Title: Bacteroides thetaiotaomicron BT_2170, Lipoprotein

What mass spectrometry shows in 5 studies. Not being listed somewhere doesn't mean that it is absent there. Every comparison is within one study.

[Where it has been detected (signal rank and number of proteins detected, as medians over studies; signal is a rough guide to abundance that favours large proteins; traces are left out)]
* cultured cells [rank 730 of 2100 (2 studies, 700 to 750)]
* cultured cells (Bacteroides thetaiotaomicron with Agathobacter rectalis) [rank 900 of 2000 (1 study)]

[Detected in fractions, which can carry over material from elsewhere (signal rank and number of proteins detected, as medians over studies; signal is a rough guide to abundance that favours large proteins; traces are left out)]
* cultured cells, outer membrane vesicles [rank 28 of 760 (1 study)]
* cultured cells, membranes [rank 160 of 3200 (1 study)]

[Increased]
* egg-white protein vs glucose as sole carbon source, in Bacteroides thetaiotaomicron VPI-5482 cultures in minimal medium: 2.5x (n=3)
* bamH deletion vs wild type, in total membrane fraction of Bacteroides thetaiotaomicron VPI-5482 cultured anaerobically in rich medium: 1.7x (n=3)
* rokA (glucokinase) deletion vs wild type, in whole cells of Bacteroides thetaiotaomicron VPI-5482: 1.8x (n=5)
* ppGpp0 in rokA deletion vs rokA deletion alone, in whole cells of Bacteroides thetaiotaomicron VPI-5482: 1.7x (n=5)
* rokA deletion in ppGpp0 background vs ppGpp0 alone, in whole cells of Bacteroides thetaiotaomicron VPI-5482: 2.1x (n=6)

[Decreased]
* mucin vs glucose as sole carbon source, in Bacteroides thetaiotaomicron VPI-5482 cultures in minimal medium: quantified only in Glucose (n=3)
* glucose-6-phosphate dehydrogenase (BT1221) deletion vs wild type, in outer membrane vesicles from cultures of Bacteroides thetaiotaomicron VPI-5482: 3.1x (n=5)
* BT1221 (G6PDH) deletion vs wild type, in whole cells of Bacteroides thetaiotaomicron VPI-5482: 2x (n=6)